# A8K9E1 – cDNA FLJ77957, highly similar to Homo sapiens HBS1-like (S. cerevisiae) (HBS1L), mRNA, Homo sapiens

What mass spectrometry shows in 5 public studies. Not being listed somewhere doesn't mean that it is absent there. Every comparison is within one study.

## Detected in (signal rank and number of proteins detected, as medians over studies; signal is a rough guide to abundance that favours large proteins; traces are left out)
  coronary artery smooth muscle cells [no. 1300 of 3600 (2 studies, 1200 to 1500)]
  T2 cells [no. 1500 of 4700 (1 study)]
  gingival fibroblasts (Homo sapiens with Human alphaherpesvirus 1) [no. 2000 of 5200 (1 study)]
  craniopharyngioma [no. 3500 of 5300 (1 study)]